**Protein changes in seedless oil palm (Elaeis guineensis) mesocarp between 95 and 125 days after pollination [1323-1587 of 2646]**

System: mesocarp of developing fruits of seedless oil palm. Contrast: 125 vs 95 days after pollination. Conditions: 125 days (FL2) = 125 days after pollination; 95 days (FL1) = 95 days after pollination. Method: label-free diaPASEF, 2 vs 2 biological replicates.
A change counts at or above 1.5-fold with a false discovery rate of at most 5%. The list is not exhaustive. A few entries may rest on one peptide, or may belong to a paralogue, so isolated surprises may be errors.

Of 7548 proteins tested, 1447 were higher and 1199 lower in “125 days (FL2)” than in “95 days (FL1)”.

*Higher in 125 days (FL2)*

| id | name | fold | same direction in |
| --- | --- | --- | --- |
| ncbi_105042043 | XP_010917448.1 uncharacterized protein LOC105042043 isoform X1 | 2-fold | 2/2 |
| ncbi_105052244 | XP_010931297.1 paramyosin | 2-fold | 2/2 |
| ncbi_105046460 | XP_010923358.1 importin-5 | 2-fold | 2/2 |
| ncbi_105052854 | XP_010932119.1 trafficking protein particle complex subunit 11 isoform X1 | 2-fold | 2/2 |
| ncbi_105058575 | XP_010939840.1 26S proteasome regulatory subunit 7 | 2-fold | 2/2 |
| ncbi_105044729 | XP_010921020.1 uncharacterized protein At5g01610 | 2-fold | 2/2 |
| ncbi_105046138 | XP_010922963.1 inositol phosphorylceramide glucuronosyltransferase 1 | 2-fold | 2/2 |
| ncbi_105034265 | XP_010907647.1 transcription initiation factor TFIID subunit 15 isoform X1 | 2-fold | 2/2 |
| ncbi_105059036 | XP_010940473.2 uncharacterized protein LOC105059036 | 2-fold | 2/2 |
| ncbi_105041404 | XP_010916676.1 SEC12-like protein 2 | 2-fold | 2/2 |
| ncbi_105050817 | XP_010929290.1 apoptosis-inducing factor 2 | 2-fold | 2/2 |
| ncbi_105053693 | XP_010933248.1 LOW QUALITY PROTEIN: conserved oligomeric Golgi complex subunit 6 | 2-fold | 2/2 |
| ncbi_105049749 | XP_019707679.1 uncharacterized protein LOC105049749 | 2-fold | 2/2 |
| ncbi_105052030 | XP_010931015.1 LOW QUALITY PROTEIN: carotenoid 9,10(9',10')-cleavage dioxygenase | 2-fold | 2/2 |
| ncbi_105039431 | XP_010913868.1 pyrophosphate--fructose 6-phosphate 1-phosphotransferase subunit alpha | 2-fold | 2/2 |
| ncbi_105055062 | XP_019702016.1 aminopeptidase P2 isoform X1 | 2-fold | 2/2 |
| ncbi_105037042 | XP_029118124.1 AMP deaminase-like | 2-fold | 2/2 |
| ncbi_105042383 | XP_010917864.1 glutamate-rich WD repeat-containing protein 1 | 2-fold | 2/2 |
| ncbi_105041260 | XP_010916445.1 16.9 kDa class I heat shock protein 2 | 2-fold | 2/2 |
| ncbi_105060509 | XP_010942549.1 110 kDa U5 small nuclear ribonucleoprotein component CLO | 2-fold | 2/2 |
| ncbi_105055493 | XP_010935634.1 protein ABCI7, chloroplastic | 2-fold | 2/2 |
| ncbi_105049260 | XP_010927156.1 SUMO-conjugating enzyme SCE1 | 2-fold | 2/2 |
| ncbi_105041257 | XP_010916441.1 16.9 kDa class I heat shock protein 2 | 2-fold | 2/2 |
| ncbi_105041092 | XP_010916195.1 21 kDa protein | 2-fold | 2/2 |
| ncbi_105035179 | XP_010908963.1 cytokinin riboside 5'-monophosphate phosphoribohydrolase LOG8 | 2-fold | 2/2 |
| ncbi_105037268 | XP_010911257.2 uncharacterized protein LOC105037268 | 2-fold | 2/2 |
| ncbi_105032335 | XP_010905057.1 valine--tRNA ligase, chloroplastic/mitochondrial 2 | 2-fold | 2/2 |
| ncbi_105058614 | XP_010939895.1 proteasome subunit alpha type-6 | 2-fold | 2/2 |
| ncbi_105035046 | XP_010908744.1 beta-glucosidase 4 isoform X1 | 2-fold | 2/2 |
| ncbi_105058735 | XP_010940059.1 uncharacterized protein LOC105058735 | 2-fold | 2/2 |
| ncbi_105034246 | XP_010907620.1 NEDD8 ultimate buster 1 | 2-fold | 2/2 |
| ncbi_105056319 | XP_010936779.1 5-oxoprolinase | 2-fold | 2/2 |
| ncbi_105043680 | XP_010919635.1 E3 ubiquitin-protein ligase BRE1-like 1 | 2-fold | 2/2 |
| ncbi_105033129 | XP_010906103.1 pentatricopeptide repeat-containing protein At4g36680, mitochondrial | 2-fold | 2/2 |
| ncbi_105048694 | XP_010926402.1 methylcrotonoyl-CoA carboxylase beta chain, mitochondrial isoform X1 | 2-fold | 2/2 |
| ncbi_105034085 | XP_010907410.1 clathrin heavy chain 1 | 2-fold | 2/2 |
| ncbi_105033021 | XP_010905955.2 glutathione hydrolase 1 | 2-fold | 2/2 |
| ncbi_105042413 | XP_010917912.1 sucrose-phosphatase 2 isoform X1 | 2-fold | 2/2 |
| ncbi_105057589 | XP_010938539.1 T-complex protein 1 subunit epsilon | 2-fold | 2/2 |
| ncbi_105050198 | XP_010928427.2 cysteine protease XCP2 | 2-fold | 2/2 |
| ncbi_105046862 | XP_010923905.1 probable nucleoredoxin 2 | 2-fold | 2/2 |
| ncbi_105047933 | XP_029121268.1 uncharacterized protein LOC105047933 isoform X2 | 2-fold | 2/2 |
| ncbi_105055566 | XP_010935711.1 ABC transporter F family member 1 | 2-fold | 2/2 |
| ncbi_105052913 | XP_010932203.1 probable 2-oxoglutarate-dependent dioxygenase At3g50210 | 2-fold | 2/2 |
| ncbi_105047695 | XP_010925042.1 pre-mRNA cleavage factor Im 25 kDa subunit 1 | 2-fold | 2/2 |
| ncbi_105051523 | XP_010930313.1 cleavage and polyadenylation specificity factor subunit 3-I | 2-fold | 2/2 |
| ncbi_105046425 | XP_029120791.1 uncharacterized protein LOC105046425 isoform X1 | 2-fold | 2/2 |
| ncbi_105040303 | XP_010915075.1 dehydrogenase/reductase SDR family member 12 | 2-fold | 2/2 |
| ncbi_105042287 | XP_010917723.1 cysteine synthase | 2-fold | 2/2 |
| ncbi_105042104 | XP_010917507.1 probable peroxygenase 4 | 2-fold | 2/2 |
| ncbi_105051684 | XP_010930536.3 LOW QUALITY PROTEIN: probable carboxylesterase 18 | 2-fold | 2/2 |
| ncbi_105053612 | XP_010933163.1 uncharacterized protein LOC105053612 | 2-fold | 2/2 |
| ncbi_105055554 | XP_010935694.1 early light-induced protein 1, chloroplastic isoform X1 | 2-fold | 2/2 |
| ncbi_105053865 | XP_010933483.1 uncharacterized protein LOC105053865 | 2-fold | 2/2 |
| ncbi_105049303 | XP_010927213.1 eukaryotic initiation factor 4A-2 | 2-fold | 2/2 |
| ncbi_105044354 | XP_010920514.1 serine/arginine repetitive matrix protein 1 | 2-fold | 2/2 |
| ncbi_105053130 | XP_010932479.1 formate--tetrahydrofolate ligase | 2-fold | 2/2 |
| ncbi_105047466 | XP_010924696.1 integrin-linked protein kinase 1 isoform X1 | 2-fold | 2/2 |
| ncbi_105061464 | XP_010943818.1 sorting nexin 1 isoform X1 | 2-fold | 2/2 |
| ncbi_105052525 | XP_010931658.1 UDP-glucuronic acid decarboxylase 2 | 2-fold | 2/2 |
| ncbi_105034420 | XP_010907875.1 phosphoglycerate mutase-like protein 4 | 2-fold | 2/2 |
| ncbi_105057301 | XP_019710460.1 uncharacterized protein LOC105057301 | 2-fold | 2/2 |
| ncbi_105057076 | XP_010937827.1 lipid phosphate phosphatase gamma | 2-fold | 2/2 |
| ncbi_105046041 | XP_010922826.1 2,3-bisphosphoglycerate-independent phosphoglycerate mutase | 2-fold | 2/2 |
| ncbi_105057354 | XP_010938262.1 LOW QUALITY PROTEIN: probable glutamyl endopeptidase, chloroplastic | 2-fold | 2/2 |
| ncbi_105059138 | XP_010940660.1 carbamoyl-phosphate synthase small chain, chloroplastic isoform X1 | 2-fold | 2/2 |
| ncbi_105033040 | XP_010905986.1 protein CIA1 | 2-fold | 2/2 |
| ncbi_105038969 | XP_010913220.1 trigger factor-like protein TIG, Chloroplastic | 2-fold | 2/2 |
| ncbi_105059505 | XP_010941127.1 beta-fructofuranosidase 1 | 2-fold | 2/2 |
| ncbi_105052482 | XP_019708601.2 peptide chain release factor APG3, chloroplastic isoform X1 | 1.9-fold | 2/2 |
| ncbi_105055548 | XP_010935681.1 probable voltage-gated potassium channel subunit beta | 1.9-fold | 2/2 |
| ncbi_105044761 | XP_010921063.1 uncharacterized protein LOC105044761 | 1.9-fold | 2/2 |
| ncbi_105042571 | XP_010918156.1 serine/arginine-rich splicing factor SR45a isoform X1 | 1.9-fold | 2/2 |
| ncbi_105057419 | XP_010938324.2 UDP-glycosyltransferase 91C1 | 1.9-fold | 2/2 |
| ncbi_105053423 | XP_019709014.1 acylamino-acid-releasing enzyme 1 isoform X1 | 1.9-fold | 2/2 |
| ncbi_105058239 | XP_010939420.1 protein DCL homolog, chloroplastic | 1.9-fold | 2/2 |
| ncbi_105056820 | XP_019710073.1 serine/arginine-rich splicing factor SC35 | 1.9-fold | 2/2 |
| ncbi_105047964 | XP_010925425.1 nucleosome assembly protein 1 | 1.9-fold | 2/2 |
| ncbi_105055964 | XP_029123660.1 LOW QUALITY PROTEIN: scopoletin glucosyltransferase-like | 1.9-fold | 2/2 |
| ncbi_105052892 | XP_029122800.1 uncharacterized protein LOC105052892 isoform X1 | 1.9-fold | 2/2 |
| ncbi_105043583 | XP_010919459.1 elongation factor G-2, chloroplastic | 1.9-fold | 2/2 |
| ncbi_105032009 | XP_010904628.1 LOW QUALITY PROTEIN: alanine--tRNA ligase-like | 1.9-fold | 2/2 |
| ncbi_105060336 | XP_010942302.1 acetyl-coenzyme A synthetase, chloroplastic/glyoxysomal | 1.9-fold | 2/2 |
| ncbi_105042098 | XP_010917498.1 asparagine synthetase [glutamine-hydrolyzing] 2 isoform X1 | 1.9-fold | 2/2 |
| ncbi_105050680 | XP_010929093.1 spermidine synthase 1 | 1.9-fold | 2/2 |
| ncbi_105039073 | XP_010913364.1 threonine--tRNA ligase, mitochondrial 1 | 1.9-fold | 2/2 |
| ncbi_105038819 | XP_010913027.1 LOW QUALITY PROTEIN: sphingosine-1-phosphate lyase | 1.9-fold | 2/2 |
| ncbi_105032018 | XP_010904640.1 DEAD-box ATP-dependent RNA helicase 53 | 1.9-fold | 2/2 |
| ncbi_105056931 | XP_029123932.1 AP3-complex subunit beta-A isoform X1 | 1.9-fold | 2/2 |
| ncbi_105061286 | XP_010943628.1 probable mitochondrial-processing peptidase subunit beta, mitochondrial | 1.9-fold | 2/2 |
| ncbi_105059412 | XP_010941001.1 GDP-mannose 4,6 dehydratase 1 | 1.9-fold | 2/2 |
| ncbi_105056910 | XP_010937578.1 protein TOC75-3, chloroplastic | 1.9-fold | 2/2 |
| ncbi_105043794 | XP_010919805.1 la-related protein 6A | 1.9-fold | 2/2 |
| ncbi_105039494 | XP_010913965.1 protein SEH1 | 1.9-fold | 2/2 |
| ncbi_105057499 | XP_010938431.1 glutathione S-transferase 3 | 1.9-fold | 2/2 |
| ncbi_105057593 | XP_010938544.1 protein transport protein SEC31 homolog B | 1.9-fold | 2/2 |
| ncbi_105043965 | XP_010920023.1 phosphomevalonate kinase, peroxisomal | 1.9-fold | 2/2 |
| ncbi_105040851 | XP_010915874.1 probable tocopherol cyclase, chloroplastic isoform X1 | 1.9-fold | 2/2 |
| ncbi_105058975 | XP_010940373.1 E3 ubiquitin-protein ligase RING1-like | 1.9-fold | 2/2 |
| ncbi_105050367 | XP_010928647.1 FGGY carbohydrate kinase domain-containing protein isoform X1 | 1.9-fold | 2/2 |
| ncbi_105041691 | XP_010916985.1 ABC transporter F family member 2 | 1.9-fold | 2/2 |
| ncbi_105054944 | XP_010934904.1 NAC domain-containing protein 14 isoform X1 | 1.9-fold | 2/2 |
| ncbi_105050124 | XP_010928318.1 probable sucrose-phosphate synthase 1 | 1.9-fold | 2/2 |
| ncbi_105036757 | XP_010910793.2 uncharacterized protein LOC105036757 | 1.9-fold | 2/2 |
| ncbi_105048344 | XP_010925938.1 uncharacterized protein LOC105048344 | 1.9-fold | 2/2 |
| ncbi_105050024 | XP_010928167.1 COP9 signalosome complex subunit 6a | 1.9-fold | 2/2 |
| ncbi_105040282 | XP_029118964.1 MAR-binding filament-like protein 1 isoform X1 | 1.9-fold | 2/2 |
| ncbi_105035938 | XP_010909956.1 magnesium protoporphyrin IX methyltransferase, chloroplastic | 1.9-fold | 2/2 |
| ncbi_105033504 | XP_010906644.1 actin-related protein 7 isoform X1 | 1.9-fold | 2/2 |
| ncbi_105055201 | XP_010935254.1 1,4-alpha-glucan-branching enzyme, chloroplastic/amyloplastic | 1.9-fold | 2/2 |
| ncbi_105060856 | XP_010943009.2 2-hydroxyisoflavanone dehydratase | 1.9-fold | 2/2 |
| ncbi_105039133 | XP_010913452.1 plant UBX domain-containing protein 4 isoform X1 | 1.9-fold | 2/2 |
| ncbi_105040837 | XP_010915852.1 peroxisomal fatty acid beta-oxidation multifunctional protein | 1.9-fold | 2/2 |
| ncbi_105038802 | XP_010913007.1 acetolactate synthase 1, chloroplastic | 1.9-fold | 2/2 |
| ncbi_105052424 | XP_010931522.1 dual specificity protein phosphatase 12 | 1.9-fold | 2/2 |
| ncbi_105038335 | XP_010912406.1 actin-101 | 1.9-fold | 2/2 |
| ncbi_105044513 | XP_010920748.1 probable receptor-like protein kinase At5g59700 | 1.9-fold | 2/2 |
| ncbi_105050364 | XP_010928641.1 26S proteasome regulatory subunit 4 homolog A | 1.9-fold | 2/2 |
| ncbi_105044047 | XP_010920129.1 probable L-ascorbate peroxidase 4, peroxisomal isoform X1 | 1.9-fold | 2/2 |
| ncbi_105049935 | XP_010928044.1 ATP-dependent 6-phosphofructokinase 2 | 1.9-fold | 2/2 |
| ncbi_105043024 | XP_010918717.1 pheophorbide a oxygenase, chloroplastic | 1.9-fold | 2/2 |
| ncbi_105046738 | XP_010923730.1 probable transcription factor PosF21 | 1.9-fold | 2/2 |
| ncbi_105044427 | XP_019706271.1 probable mediator of RNA polymerase II transcription subunit 37c | 1.9-fold | 2/2 |
| ncbi_105058615 | XP_010939896.1 adipocyte plasma membrane-associated protein | 1.9-fold | 2/2 |
| ncbi_105039267 | XP_010913661.1 LOW QUALITY PROTEIN: NADPH--cytochrome P450 reductase-like | 1.9-fold | 2/2 |
| ncbi_105043450 | XP_010919299.1 plant UBX domain-containing protein 10 | 1.9-fold | 2/2 |
| ncbi_105054962 | XP_029123400.1 protein PAF1 homolog isoform X1 | 1.9-fold | 2/2 |
| ncbi_105045197 | XP_019706250.1 serine/arginine-rich-splicing factor SR34 isoform X1 | 1.9-fold | 2/2 |
| ncbi_105055526 | XP_010935668.1 probable aldo-keto reductase 1 | 1.9-fold | 2/2 |
| ncbi_105054463 | XP_010934275.1 F-box protein At3g58530 | 1.9-fold | 2/2 |
| ncbi_105053109 | XP_010932448.1 26S proteasome non-ATPase regulatory subunit 11 homolog | 1.9-fold | 2/2 |
| ncbi_105046295 | XP_010923152.1 LIM domain-containing protein WLIM2b isoform X1 | 1.9-fold | 2/2 |

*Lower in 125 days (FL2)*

| gene or accession | name | fold | same direction in |
| --- | --- | --- | --- |
| ncbi_105041866 | XP_019705023.1 peptidyl-prolyl cis-trans isomerase FKBP53 isoform X1 | 2.1-fold | 2/2 |
| ncbi_105053084 | XP_010932409.1 60S ribosomal protein L27a-3 | 2.1-fold | 2/2 |
| ncbi_105054433 | XP_010934236.1 mitochondrial import receptor subunit TOM9-2 | 2.1-fold | 2/2 |
| ncbi_105047896 | XP_010925322.1 nuclear pore complex protein NUP50B | 2.1-fold | 2/2 |
| ncbi_105051793 | XP_010930695.1 RNA polymerase II transcriptional coactivator KIWI | 2.1-fold | 2/2 |
| ncbi_105039410 | XP_029118658.1 photosynthetic NDH subunit of subcomplex B 3, chloroplastic isoform X1 | 2.1-fold | 2/2 |
| ncbi_105051440 | XP_010930195.1 nicotinamidase 1 | 2.1-fold | 2/2 |
| ncbi_105035668 | XP_010909610.1 protein LTV1 homolog | 2.1-fold | 2/2 |
| ncbi_105038886 | XP_010913108.1 40S ribosomal protein S8 isoform X1 | 2.1-fold | 2/2 |
| ncbi_105049707 | XP_010927749.1 G-type lectin S-receptor-like serine/threonine-protein kinase At2g19130 | 2.1-fold | 2/2 |
| ncbi_105032030 | XP_010904666.1 equilibrative nucleotide transporter 3 | 2.1-fold | 2/2 |
| ncbi_105050389 | XP_010928688.1 probable NAD(P)H dehydrogenase (quinone) FQR1-like 1 | 2.1-fold | 2/2 |
| ncbi_105038800 | XP_010913005.1 heavy metal-associated isoprenylated plant protein 7 | 2.1-fold | 2/2 |
| ncbi_105044283 | XP_010920405.1 aquaporin PIP2-4 isoform X1 | 2.1-fold | 2/2 |
| ncbi_105034754 | XP_010908321.1 30S ribosomal protein S17, chloroplastic | 2.1-fold | 2/2 |
| ncbi_105042909 | NP_001290534.1 probable aquaporin PIP1-2 | 2.1-fold | 2/2 |
| ncbi_12079428 | YP_006073145.1 ribosomal protein S19 | 2.1-fold | 2/2 |
| ncbi_105060294 | XP_019711281.1 uncharacterized protein LOC105060294 | 2.1-fold | 2/2 |
| ncbi_105056900 | XP_010937568.1 thylakoid lumenal 15 kDa protein 1, chloroplastic isoform X1 | 2.1-fold | 2/2 |
| ncbi_105053046 | XP_010932352.1 40S ribosomal protein SA | 2.1-fold | 2/2 |
| ncbi_105053670 | XP_010933227.1 LOW QUALITY PROTEIN: coiled-coil domain-containing protein 115 | 2.1-fold | 2/2 |
| ncbi_105047872 | XP_010925290.1 18.1 kDa class I heat shock protein | 2.1-fold | 2/2 |
| ncbi_105047832 | XP_010925231.1 uncharacterized protein At2g34160 | 2.1-fold | 2/2 |
| ncbi_105047252 | XP_010924394.1 28 kDa heat- and acid-stable phosphoprotein isoform X1 | 2.1-fold | 2/2 |
| ncbi_105049713 | XP_019708007.1 glutamic acid-rich protein isoform X1 | 2.1-fold | 2/2 |
| ncbi_105044018 | XP_010920091.1 ribonuclease P protein subunit p25-like protein isoform X2 | 2-fold | 2/2 |
| ncbi_105039154 | XP_010913485.1 peroxidase 63 | 2-fold | 2/2 |
| ncbi_105054224 | XP_010933994.1 uncharacterized protein LOC105054224 | 2-fold | 2/2 |
| ncbi_105036427 | XP_010910498.1 phospholipase SGR2 isoform X1 | 2-fold | 2/2 |
| ncbi_105038319 | XP_019704008.1 BEL1-like homeodomain protein 1 | 2-fold | 2/2 |
| ncbi_105042537 | XP_029119681.1 transcriptional repressor ILP1 | 2-fold | 2/2 |
| ncbi_105040877 | XP_010915919.1 60S ribosomal protein L27-3 | 2-fold | 2/2 |
| ncbi_105039240 | XP_010913620.1 small nuclear ribonucleoprotein E isoform X1 | 2-fold | 2/2 |
| ncbi_105036312 | XP_010910383.1 probable xyloglucan endotransglucosylase/hydrolase protein B isoform X1 | 2-fold | 2/2 |
| ncbi_105049430 | XP_010927367.1 vesicle-associated membrane protein 711 | 2-fold | 2/2 |
| ncbi_105052879 | XP_010932159.1 probable L-type lectin-domain containing receptor kinase S.5 | 2-fold | 2/2 |
| ncbi_105043607 | XP_010919499.1 adenine phosphoribosyltransferase 1 | 2-fold | 2/2 |
| ncbi_105053248 | XP_010932647.2 protein RESTRICTED TEV MOVEMENT 2 | 2-fold | 2/2 |
| ncbi_105039870 | XP_010914484.1 60S ribosomal protein L18-3 | 2-fold | 2/2 |
| ncbi_105038113 | XP_010912111.1 sericin 1 | 2-fold | 2/2 |
| ncbi_105042407 | XP_010917905.1 uncharacterized protein LOC105042407 | 2-fold | 2/2 |
| ncbi_105060389 | XP_010942365.1 uncharacterized protein LOC105060389 isoform X1 | 2-fold | 2/2 |
| ncbi_105033083 | XP_010906039.1 histone H1 | 2-fold | 2/2 |
| ncbi_105057254 | XP_019710398.1 probable NOT transcription complex subunit VIP2 isoform X1 | 2-fold | 2/2 |
| ncbi_105035316 | XP_010909150.1 50S ribosomal protein L4, chloroplastic | 2-fold | 2/2 |
| ncbi_105050289 | XP_010928551.1 peroxidase 31 | 2-fold | 2/2 |
| ncbi_105042889 | XP_010918554.1 AT-hook motif nuclear-localized protein 9 | 2-fold | 2/2 |
| ncbi_105047998 | XP_010925475.1 uncharacterized protein LOC105047998 | 2-fold | 2/2 |
| ncbi_105060488 | XP_010942522.1 glucose-1-phosphate adenylyltransferase small subunit, chloroplastic/amyloplastic | 2-fold | 2/2 |
| ncbi_105046840 | XP_010923878.1 methionine aminopeptidase 1B, chloroplastic | 2-fold | 2/2 |
| ncbi_105043795 | XP_029120009.1 calcineurin B-like protein 1 isoform X1 | 2-fold | 2/2 |
| ncbi_105052846 | XP_010932105.1 AT-hook motif nuclear-localized protein 10 | 2-fold | 2/2 |
| ncbi_105057444 | XP_010938353.1 60S ribosomal protein L19-3 | 2-fold | 2/2 |
| ncbi_105059616 | XP_010941286.1 peptidyl-prolyl cis-trans isomerase CYP19-1 | 2-fold | 2/2 |
| ncbi_105053595 | XP_010933130.1 ATP-dependent helicase BRM isoform X1 | 2-fold | 2/2 |
| ncbi_105032677 | XP_010905489.1 seed lectin beta chain | 2-fold | 2/2 |
| ncbi_105033233 | XP_010906242.1 WD40 repeat-containing protein HOS15 | 2-fold | 2/2 |
| ncbi_105037979 | XP_010911931.1 60S ribosomal protein L28-2 | 2-fold | 2/2 |
| ncbi_105033101 | XP_010906055.1 glucan endo-1,3-beta-glucosidase 11 | 2-fold | 2/2 |
| ncbi_105052222 | XP_010931262.1 mitochondrial import inner membrane translocase subunit Tim9 | 2-fold | 2/2 |
| ncbi_105050488 | XP_010928836.1 30S ribosomal protein 2, chloroplastic | 2-fold | 2/2 |
| ncbi_105039262 | XP_010913656.1 histone H4 | 2-fold | 2/2 |
| ncbi_105056859 | XP_010937494.1 uncharacterized protein LOC105056859 | 2-fold | 2/2 |
| ncbi_105051669 | XP_029122509.1 LOW QUALITY PROTEIN: far upstream element-binding protein 2-like | 2-fold | 2/2 |
| ncbi_105041885 | XP_010917249.1 uncharacterized protein DDB_G0283697 | 2-fold | 2/2 |
| ncbi_105055383 | XP_010935472.1 60S ribosomal protein L23A | 2-fold | 2/2 |
| ncbi_105042038 | XP_029119459.1 probable nucleoredoxin 1 | 2-fold | 2/2 |
| ncbi_105052175 | XP_010931209.1 protein ANTI-SILENCING 1 isoform X1 | 2-fold | 2/2 |
| ncbi_105053720 | XP_019709344.1 H/ACA ribonucleoprotein complex subunit 4, partial | 2-fold | 2/2 |
| ncbi_105053179 | XP_010932555.1 TNF receptor-associated factor homolog 1a isoform X1 | 2-fold | 2/2 |
| ncbi_105058412 | XP_010939638.1 LIN1-like protein isoform X1 | 2-fold | 2/2 |
| ncbi_105034477 | XP_010907961.1 methyl-CpG-binding domain-containing protein 11 | 2-fold | 2/2 |
| ncbi_105061059 | XP_010943293.1 RNA-binding protein cabeza | 2-fold | 2/2 |
| ncbi_105048953 | XP_010926761.1 uncharacterized protein LOC105048953 | 2-fold | 2/2 |
| ncbi_105059147 | XP_029124493.1 uncharacterized protein LOC105059147 isoform X1 | 2-fold | 2/2 |
| ncbi_105042779 | XP_010918400.1 bifunctional nitrilase/nitrile hydratase NIT4B isoform X1 | 2-fold | 2/2 |
| ncbi_105058632 | XP_010939917.1 stress enhanced protein 1, chloroplastic | 2-fold | 2/2 |
| ncbi_105053395 | XP_010932825.1 60S ribosomal protein L34 | 2-fold | 2/2 |
| ncbi_105050658 | XP_010929073.1 UDP-glycosyltransferase 71K1 | 2-fold | 2/2 |
| ncbi_105045246 | XP_010921760.1 potassium transporter 7 isoform X1 | 2-fold | 2/2 |
| ncbi_105041232 | XP_010916406.1 mannose-6-phosphate isomerase 2 | 2-fold | 2/2 |
| ncbi_105039467 | XP_010913926.1 60S ribosomal protein L6 | 2-fold | 2/2 |
| ncbi_105052389 | XP_010931488.1 protein DETOXIFICATION 21 | 2-fold | 2/2 |
| ncbi_105057913 | XP_019710811.1 fasciclin-like arabinogalactan protein 17 | 2-fold | 2/2 |
| ncbi_105043676 | XP_010919627.1 60S ribosomal protein L15 | 2-fold | 2/2 |
| ncbi_105038773 | XP_010912964.1 probable ribosome biogenesis protein RLP24 | 2-fold | 2/2 |
| ncbi_105043992 | XP_010920055.1 protein NRT1/ PTR FAMILY 8.3 isoform X1 | 2-fold | 2/2 |
| ncbi_105043804 | XP_010919821.1 mitochondrial pyruvate carrier 4 isoform X1 | 2-fold | 2/2 |
| ncbi_105051373 | XP_010930077.1 malate synthase, glyoxysomal isoform X1 | 2-fold | 2/2 |
| ncbi_105039587 | XP_010914081.1 probable cyclic nucleotide-gated ion channel 14 | 2-fold | 2/2 |
| ncbi_105047443 | XP_010924668.1 40S ribosomal protein S24-1 | 2-fold | 2/2 |
| ncbi_105048456 | XP_019707580.1 polyadenylate-binding protein-interacting protein 6 isoform X1 | 2-fold | 2/2 |
| ncbi_105058623 | XP_010939907.1 60S ribosomal protein L27a-3 | 2-fold | 2/2 |
| ncbi_105055844 | XP_029123643.1 serine carboxypeptidase-like 18 isoform X1 | 2-fold | 2/2 |
| ncbi_109505727 | XP_019705397.1 uncharacterized protein LOC109505727 | 2-fold | 2/2 |
| ncbi_105035354 | XP_010909203.1 serine--glyoxylate aminotransferase | 2-fold | 2/2 |
| ncbi_105060421 | XP_010942404.1 NDR1/HIN1-like protein 12 | 2-fold | 2/2 |
| ncbi_105033436 | XP_010906548.1 uncharacterized protein LOC105033436 | 1.9-fold | 2/2 |
| ncbi_105033615 | XP_010906790.2 uncharacterized protein LOC105033615 | 1.9-fold | 2/2 |
| ncbi_105043663 | XP_010919597.1 uncharacterized protein LOC105043663 isoform X1 | 1.9-fold | 2/2 |
| ncbi_105055231 | XP_010935301.1 uncharacterized protein LOC105055231 | 1.9-fold | 2/2 |
| ncbi_105042727 | XP_010918326.1 NADH dehydrogenase [ubiquinone] 1 beta subcomplex subunit 7 | 1.9-fold | 2/2 |
| ncbi_105033041 | XP_010905987.1 60S ribosomal protein L10a | 1.9-fold | 2/2 |
| ncbi_105049801 | XP_010927862.1 ras-related protein RABA2a | 1.9-fold | 2/2 |
| ncbi_105061159 | XP_010943424.1 lysosomal Pro-X carboxypeptidase | 1.9-fold | 2/2 |
| ncbi_105043035 | XP_010918744.1 uncharacterized protein LOC105043035 | 1.9-fold | 2/2 |
| ncbi_105048886 | XP_010926668.1 RGG repeats nuclear RNA binding protein A | 1.9-fold | 2/2 |
| ncbi_105056520 | XP_010937040.1 uncharacterized protein LOC105056520 | 1.9-fold | 2/2 |
| ncbi_105034484 | XP_010907973.1 LOW QUALITY PROTEIN: uncharacterized protein At4g14100-like | 1.9-fold | 2/2 |
| ncbi_105050293 | XP_010928555.1 succinate dehydrogenase subunit 7, mitochondrial isoform X1 | 1.9-fold | 2/2 |
| ncbi_105038668 | XP_010912845.1 succinate dehydrogenase subunit 5, mitochondrial isoform X1 | 1.9-fold | 2/2 |
| ncbi_105039833 | XP_010914425.1 protein RALF-like 33 | 1.9-fold | 2/2 |
| ncbi_105035371 | XP_010909223.1 fructokinase-1 | 1.9-fold | 2/2 |
| ncbi_114914451 | XP_029122191.1 uncharacterized protein LOC114914451, partial | 1.9-fold | 2/2 |
| ncbi_105049742 | XP_010927790.2 G-type lectin S-receptor-like serine/threonine-protein kinase At2g19130, partial | 1.9-fold | 2/2 |
| ncbi_105056845 | XP_010937482.1 PLAT domain-containing protein 3 | 1.9-fold | 2/2 |
| ncbi_105046209 | XP_010923028.1 uncharacterized protein LOC105046209 | 1.9-fold | 2/2 |
| ncbi_105060637 | XP_010942728.1 ruBisCO large subunit-binding protein subunit beta, chloroplastic | 1.9-fold | 2/2 |
| ncbi_105060437 | XP_010942432.1 UPF0603 protein Os05g0401100, chloroplastic | 1.9-fold | 2/2 |
| ncbi_105033803 | XP_010907028.1 UDP-glycosyltransferase 86A1 | 1.9-fold | 2/2 |
| ncbi_105046303 | XP_010923161.1 chromatin modification-related protein eaf-1 | 1.9-fold | 2/2 |
| ncbi_105049565 | XP_010927561.1 GPI transamidase component PIG-S isoform X1 | 1.9-fold | 2/2 |
| ncbi_105058432 | XP_010939670.1 protein EXORDIUM-like 1 | 1.9-fold | 2/2 |
| ncbi_105051717 | XP_010930588.1 protein MAINTENANCE OF PSII UNDER HIGH LIGHT 1 | 1.9-fold | 2/2 |
| ncbi_105039680 | NP_001306836.1 nuclear transcription factor Y subunit C-2-like | 1.9-fold | 2/2 |
| ncbi_105035006 | XP_010908692.1 transmembrane protein 184A | 1.9-fold | 2/2 |
| ncbi_105044894 | XP_010921272.1 zinc finger CCCH domain-containing protein 53 isoform X1 | 1.9-fold | 2/2 |
| ncbi_105035607 | XP_010909511.1 40S ribosomal protein S20-1 | 1.9-fold | 2/2 |
| ncbi_105059047 | XP_010940492.1 probable aquaporin PIP1-2 | 1.9-fold | 2/2 |
| ncbi_105050490 | XP_010928839.1 FT-interacting protein 7 | 1.9-fold | 2/2 |
| ncbi_105052727 | XP_010931954.1 RNA-binding protein Y14A | 1.9-fold | 2/2 |
| ncbi_105057085 | XP_010937842.2 dnaJ protein P58IPK homolog B | 1.9-fold | 2/2 |
| ncbi_105056890 | XP_010937552.1 wall-associated receptor kinase-like 20 isoform X1 | 1.9-fold | 2/2 |